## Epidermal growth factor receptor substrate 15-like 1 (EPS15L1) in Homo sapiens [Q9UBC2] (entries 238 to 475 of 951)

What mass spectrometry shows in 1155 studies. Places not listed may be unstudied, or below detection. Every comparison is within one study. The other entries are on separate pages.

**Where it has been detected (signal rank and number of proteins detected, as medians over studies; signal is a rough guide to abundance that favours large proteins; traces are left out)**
subcutaneous adipose tissue — no. 1500 of 4800 (2 studies, 1200 to 1800)
WM239A cells — no. 1800 of 7200 (1 study)
Jurkat cells — no. 1700 of 5900 (18 studies, middle half 1100 to 1900)
colorectal cancer organoids — no. 1700 of 6300 (2 studies, 1200 to 2300)
aortic endothelial cells — no. 1700 of 6100 (2 studies, 1600 to 1900)
OVCAR-8 cells — no. 1700 of 6300 (2 studies, 970 to 2500)
sensorimotor cortex — no. 1200 of 3200 (1 study)
T-REx-293 cells — no. 1900 of 7100 (2 studies, 1800 to 1900)
Flp-In T-REx 293 cells — no. 2000 of 8300 (1 study)
liver sinusoidal endothelial cells — no. 1800 of 6800 (1 study)
prostate cancer cells — no. 1700 of 5800 (2 studies, 470 to 2900)
SCC13 cells — no. 1500 of 4400 (1 study)
endothelial colony forming cells — no. 2000 of 8300 (1 study)
occipital cortex — no. 1400 of 3800 (1 study)
SH-SY5Y cells — no. 1900 of 7500 (12 studies, middle half 1700 to 2100)
tonsil — no. 1600 of 5000 (1 study)
RS4;11 cells — no. 1700 of 5800 (1 study)
PL-21 cells — no. 1700 of 5700 (1 study)
midbrain organoids — no. 1500 of 4400 (2 studies, 480 to 2500)
HFF-1 cells — no. 1600 of 5400 (3 studies, 1500 to 2500)
Purkinje cells — no. 1300 of 3400 (1 study)
CD4+ T cells — no. 2000 of 7700 (3 studies, 1800 to 3000)
adrenal gland — no. 1900 of 6900 (2 studies, 1700 to 2100)
Ewing sarcoma cells — no. 1900 of 7300 (1 study)
HEL92.1.7 cells — no. 1700 of 5800 (1 study)
SK-MEL-239 cells — no. 1500 of 4700 (1 study)
naive B cells — no. 1300 of 3300 (2 studies, 980 to 1600)
A431 cells — no. 2000 of 8000 (2 studies, 1400 to 2600)
dentate gyrus — no. 1600 of 4900 (1 study)
iPSC-derived myoblasts — no. 1700 of 5700 (1 study)
HEK293A cells — no. 1500 of 4400 (1 study)
DAOY cells — no. 1800 of 5900 (2 studies, 1300 to 2200)
SU.86.86 cells — no. 2000 of 7900 (1 study)
Huh7 cells (Homo sapiens with SARS coronavirus) — no. 1800 of 6500 (1 study)
MM6 cells — no. 1800 of 5900 (1 study)
left ventricle — no. 1600 of 5000 (5 studies, 1500 to 2000)
SET-2 cells — no. 1800 of 5900 (1 study)
iPSC-derived cardiomyocytes — no. 1800 of 6000 (7 studies, 1300 to 2500)
H441 cells — no. 2000 of 7600 (3 studies, 1400 to 2100)
WaGa cells (Homo sapiens with Merkel cell polyomavirus) — no. 1500 of 4200 (1 study)
MEG-01 cells — no. 2000 of 7300 (2 studies, 1400 to 2500)
monocytes — no. 1300 of 3000 (3 studies, 1100 to 1400)
articular chondrocytes — no. 2000 of 7200 (1 study)
bone marrow mesenchymal stromal cells — no. 1600 of 4800 (2 studies, 1400 to 1900)
BT40 cells — no. 1600 of 4600 (1 study)
NT2-D1 cells — no. 1600 of 4800 (1 study)
blood neutrophils — no. 1400 of 3900 (8 studies, middle half 1200 to 1500)
LPS141 cells — no. 1900 of 6600 (1 study)
SGBS preadipocytes — no. 1200 of 2600 (1 study)
SD-1 cells — no. 1800 of 5700 (1 study)
Burkitt lymphoma tumor — no. 1600 of 4900 (1 study)
left atrial appendage — no. 1100 of 2200 (1 study)
memory T cells — no. 1700 of 5500 (1 study)
visceral adipose tissue — no. 1100 of 2300 (1 study)
kidney cortex — no. 1600 of 4600 (2 studies, 1300 to 1900)
colon cancer cells — no. 1800 of 6100 (1 study)
SKM-1 cells — no. 1800 of 6000 (1 study)
SeAx cells — no. 1400 of 3500 (1 study)
OCI-AML2 cells — no. 1800 of 6100 (1 study)
enteroids — no. 1900 of 6300 (1 study)
PC-3 cells — no. 1900 of 6400 (9 studies, middle half 1600 to 2100)
RKO cells — no. 1800 of 5900 (7 studies, 720 to 2000)
AML cells — no. 1800 of 5800 (4 studies, 420 to 1900)
LGG275 astrocytoma cells — no. 1700 of 5300 (1 study)
breast tumor — no. 1500 of 4100 (7 studies, 1300 to 2600)
SUM159PT cells — no. 1800 of 5600 (5 studies, 950 to 2800)
hematopoietic stem cells — no. 1400 of 3500 (1 study)
A431/CCKBR cells — no. 1400 of 3500 (1 study)
brain microvascular endothelial cells — no. 1700 of 4900 (5 studies, 1500 to 1800)
colon goblet cells — no. 2000 of 6800 (1 study)
pluripotent stem cell-derived neurons — no. 1500 of 4100 (1 study)
neutrophils — no. 1300 of 3100 (4 studies, 1200 to 1800)
Hs 578T cells — no. 1800 of 5600 (2 studies, 1200 to 2400)
LP-1 cells — no. 2200 of 8100 (1 study)
neural stem cells — no. 2200 of 8400 (2 studies, 2100 to 2400)
iPSC-derived neurons — no. 2000 of 6800 (6 studies, 1400 to 2800)
K562 cells — no. 1900 of 6200 (19 studies, middle half 1300 to 2500)
epidermis of skin equivalent — no. 1500 of 3700 (1 study)
glomerulus — no. 990 of 1700 (2 studies, 860 to 1100)
MIA PaCa-2 cells — no. 1900 of 6100 (9 studies, middle half 1400 to 2800)
HAP1 cells — no. 2100 of 7100 (11 studies, middle half 1700 to 2300)
U1 cells (Homo sapiens with Human immunodeficiency virus 1) — no. 2000 of 6400 (1 study)
KURAMOCHI cells — no. 1800 of 5100 (1 study)
trophectoderm stem cells — no. 1400 of 3000 (1 study)
AC16 cells — no. 2000 of 6500 (2 studies, 1600 to 2400)
Huh1 cells — no. 1900 of 5900 (2 studies, 1100 to 2700)
MDA-MB-231 cells — no. 1700 of 4700 (35 studies, middle half 1100 to 2000)
colon organoids — no. 1800 of 5400 (2 studies, 1800 to 1900)
endothelial cells — no. 1600 of 4300 (1 study)
pancreatic stellate cells — no. 1600 of 4200 (1 study)
N/TERT-1 keratinocytes — no. 2100 of 6900 (1 study)
C1R cells — no. 1200 of 2200 (1 study)
PNT1A cells — no. 1800 of 5300 (1 study)
glioblastoma cells — no. 2000 of 6400 (5 studies, 820 to 2100)
pancreatic tumor stroma — no. 1100 of 1900 (1 study)
cortical plate — no. 1300 of 2600 (1 study)
EA.hy926 cells — no. 2200 of 7900 (2 studies, 2100 to 2300)
pancreatic cancer cells — no. 2100 of 7000 (2 studies, 1800 to 2400)
intestinal organoid monolayers (Homo sapiens with microbial community) — no. 2000 of 6300 (1 study)
breast cell lines — no. 1200 of 2300 (1 study)
MCF10A cells — no. 2000 of 6300 (7 studies, 1200 to 3200)
Caki-2 cells — no. 1400 of 3300 (1 study)
bronchial epithelial cells (Homo sapiens with Severe acute respiratory syndrome-related coronavirus) — no. 1800 of 5400 (1 study)
iPSC-derived midbrain dopaminergic neurons — no. 2100 of 6800 (2 studies, 1600 to 2600)
RD cells — no. 2200 of 7700 (2 studies, 1500 to 3000)
internal thoracic artery endothelial cells — no. 1400 of 3000 (1 study)
PLB-985 cells — no. 1900 of 5900 (1 study)
HCT116 cells — no. 1900 of 5400 (31 studies, middle half 1500 to 2300)
HEK293 cells — no. 2000 of 6000 (44 studies, middle half 1400 to 2200)
Huh7 cells — no. 2200 of 7500 (8 studies, middle half 1900 to 2600)
mobilized peripheral blood CD34+ cells — no. 2300 of 8300 (1 study)
aortic smooth muscle cells — no. 1800 of 5300 (1 study)
transplanted colon organoids — no. 1700 of 4700 (1 study)
KM12L4a cells — no. 1900 of 5600 (1 study)
adipose tissue mast cells — no. 1400 of 3000 (1 study)
HEK293T cells — no. 1900 of 5500 (40 studies, middle half 1400 to 2300)
HaCaT cells — no. 2100 of 7100 (4 studies, 1000 to 2600)
NCH82 cells — no. 1300 of 2600 (1 study)
DU145 cells — no. 2000 of 6200 (2 studies, 1700 to 2300)
pancreatic tumor epithelium — no. 1400 of 3200 (1 study)
SIG-M5 cells — no. 2000 of 5800 (1 study)
low-density neutrophils — no. 1500 of 3200 (1 study)
naive T cells — no. 1900 of 5400 (1 study)
stem cell-derived cerebral organoids — no. 1900 of 5600 (1 study)
HepAD38 cells — no. 1700 of 4400 (1 study)
HT-1080 cells — no. 2300 of 8200 (3 studies, 2300 to 2800)
Huh7 cells (Homo sapiens with MERS coronavirus) — no. 2100 of 6900 (1 study)
THP-1 macrophages — no. 1800 of 4800 (8 studies, middle half 990 to 2300)
bronchial epithelial cells (Homo sapiens with Severe acute respiratory syndrome coronavirus 2) — no. 1900 of 5400 (1 study)
astrocytes — no. 1800 of 4800 (2 studies, 1500 to 2100)
BT-549 cells — no. 2000 of 5900 (4 studies, 1400 to 2300)
ML-2 cells — no. 2000 of 5800 (1 study)
pancreatic stroma — no. 1200 of 2000 (1 study)
OCI-AML3 cells — no. 1900 of 5100 (2 studies, 1800 to 1900)
trigeminal ganglion — no. 1200 of 2300 (1 study)
A549 cells (Homo sapiens with Influenza A virus) — no. 2200 of 7100 (4 studies, 2100 to 2900)
IGROV1 cells — no. 1900 of 5200 (1 study)
JeKo-1 cells — no. 1900 of 5500 (1 study)
LM3 cells — no. 1900 of 5300 (1 study)
HMy2.C1R cells — no. 2300 of 7700 (1 study)
neural progenitor cells — no. 2000 of 5700 (5 studies, 440 to 2400)
HL-60 cells — no. 1900 of 5500 (4 studies, 880 to 2700)
gastric cancer cell lines — no. 2300 of 7500 (1 study)
pheochromocytoma cells — no. 1600 of 3600 (1 study)
92-1 cells — no. 1400 of 2900 (1 study)
293T cells (Homo sapiens with Severe acute respiratory syndrome coronavirus 2) — no. 2300 of 7600 (1 study)
U251 cells — no. 1900 of 5400 (3 studies, 1500 to 2400)
A549 cells — no. 2100 of 6500 (24 studies, middle half 1700 to 2600)
soleus muscle — no. 1800 of 4700 (2 studies, 1200 to 2400)
U2OS cells — no. 2100 of 6500 (14 studies, middle half 1700 to 2400)
exocrine pancreas — no. 2000 of 5800 (2 studies, 2000 to 2100)
iPSC-derived macrophages — no. 1800 of 4500 (4 studies, 1500 to 2400)
293T cells — no. 2300 of 7600 (1 study)
lung microvascular endothelial cells — no. 1800 of 4600 (1 study)
infrarenal aorta — no. 1300 of 2300 (1 study)
KM12 cells — no. 2000 of 5500 (2 studies, 1700 to 2200)
DKFZ-BT40 cells — no. 2000 of 5600 (1 study)
parietal cortex — no. 1600 of 3700 (1 study)
LX-2 cells — no. 2300 of 7300 (2 studies, 2100 to 2400)
VCaP cells — no. 2100 of 6300 (2 studies, 1300 to 2900)
differentiated neurons — no. 1500 of 3200 (1 study)
Capan-2 cells — no. 1900 of 4900 (1 study)
femoral artery — no. 1600 of 3600 (1 study)
skin mast cells — no. 1500 of 2900 (1 study)
double-positive cells — no. 2000 of 5800 (1 study)
ovarian tumor — no. 2300 of 7300 (3 studies, 2000 to 2400)
oocytes — no. 1200 of 1900 (1 study)
HEK293 Flp-In cells — no. 2500 of 8400 (1 study)
HCC1937 cells — no. 1700 of 4100 (1 study)
OCI cells — no. 1500 of 2900 (1 study)
monocyte-derived mature dendritic cells (Homo sapiens with Human alphaherpesvirus 2) — no. 1700 of 3900 (1 study)
medulla oblongata — no. 1500 of 2900 (1 study)
HPNE cells — no. 1900 of 4900 (1 study)
iPSC-derived cortical neurons — no. 2000 of 5500 (2 studies, 1900 to 2100)
lung — no. 2000 of 5300 (6 studies, 860 to 2000)
HepG2 cells — no. 2100 of 6200 (19 studies, middle half 1500 to 2500)
granulosa cells — no. 2000 of 5200 (2 studies, 1600 to 2300)
MD55A3 cells — no. 2400 of 7700 (1 study)
skeletal muscle — no. 1800 of 4200 (5 studies, 270 to 3100)
peripheral blood leukemia cells — no. 2100 of 5600 (3 studies, 1900 to 2400)
skin-derived mast cells — no. 1800 of 4100 (1 study)
MelJuSo cells — no. 2200 of 6700 (1 study)
HBLAK cells — no. 1400 of 2400 (1 study)
SK-OV-3 cells — no. 1700 of 3900 (5 studies, 450 to 2500)
CD8+ T cells — no. 1300 of 2100 (1 study)
colon mucosa — no. 1800 of 4200 (3 studies, 1700 to 2100)
CD4+CCR6+ T cells — no. 2000 of 5000 (1 study)
DKFZ-BT66 cells — no. 2100 of 5700 (1 study)
blood — no. 1600 of 3400 (1 study)
hepatic stellate cells — no. 2200 of 6400 (1 study)
neurons — no. 2100 of 5800 (1 study)
peripheral blood leukocytes — no. 1800 of 4100 (1 study)
NB4 cells — no. 2000 of 4900 (2 studies, 1900 to 2000)
head and neck squamous cell carcinoma tumor — no. 2700 of 9200 (1 study)
chronic lymphocytic leukemia cells — no. 1700 of 3800 (3 studies, 1600 to 2000)
prostate — no. 1900 of 4700 (2 studies, 1800 to 2100)
cultured cancer cells — no. 2600 of 8300 (1 study)
cultured adipocytes — no. 2200 of 6000 (1 study)
right atrial appendage — no. 1800 of 3900 (1 study)
telencephalic organoids — no. 2200 of 5900 (1 study)
exocrine pancreas parenchyma — no. 1400 of 2500 (1 study)
myoblasts (Homo sapiens with Zika virus) — no. 1600 of 3300 (1 study)
tumor pericytes — no. 2100 of 5600 (1 study)
skeletal muscle fibers — no. 1400 of 2400 (3 studies, 1400 to 1500)
gingival crevicular fluid (Homo sapiens with microbial community) — no. 1400 of 2500 (1 study)
skin fibroblasts — no. 1800 of 3900 (8 studies, middle half 1400 to 2000)
ACH-3P cells — no. 1500 of 2600 (1 study)
skeletal muscle myotubes — no. 1700 of 3400 (2 studies, 1500 to 1900)
OKF6/TERT1 cells — no. 1900 of 4100 (1 study)
NCI-H1975 cells — no. 2600 of 7900 (1 study)
pancreas — no. 2300 of 6200 (3 studies, 2200 to 2400)
OPM-2 cells — no. 2600 of 8100 (1 study)
Expi293F cells — no. 1700 of 3400 (1 study)
pancreatic β-like cell spheroids — no. 1400 of 2400 (1 study)
induced pluripotent stem cells — no. 2500 of 7700 (15 studies, middle half 1900 to 3100)
MKL-1 cells (Homo sapiens with Merkel cell polyomavirus) — no. 1800 of 3900 (1 study)
PeTa cells — no. 1800 of 3700 (1 study)
germinal vesicle oocytes — no. 2300 of 6000 (1 study)
lung tumor — no. 2200 of 5700 (4 studies, 820 to 3800)
T cells — no. 1800 of 3700 (5 studies, 1200 to 2200)
PSN1 cells — no. 2700 of 8900 (1 study)
CaOV3 cells — no. 2100 of 5000 (1 study)
HMC3 cells — no. 2600 of 8100 (2 studies, 2400 to 2800)
HUVEC-CS cells — no. 2300 of 5900 (1 study)
T24 cells — no. 1900 of 4400 (4 studies, 1200 to 2300)
pancreatic islets — no. 2000 of 4700 (3 studies, 1500 to 2100)
OE19 cells — no. 1700 of 3200 (1 study)
HLE-B3 cells — no. 2000 of 4600 (1 study)
high-grade glioma — no. 2000 of 4600 (1 study)
skin — no. 1800 of 3600 (8 studies, middle half 1600 to 2500)
olfactory bulb — no. 1600 of 3000 (2 studies, 920 to 2300)
meibomian gland carcinoma cells — no. 1800 of 3800 (1 study)
breast — no. 2400 of 6600 (2 studies, 2300 to 2500)
myocardium — no. 2300 of 6000 (1 study)
ovarian carcinoma — no. 2000 of 4400 (1 study)
ES-2 cells — no. 2100 of 4800 (1 study)
JHOC-5 cells — no. 2500 of 6900 (2 studies, 1600 to 3300)
thyroid — no. 1300 of 1900 (1 study)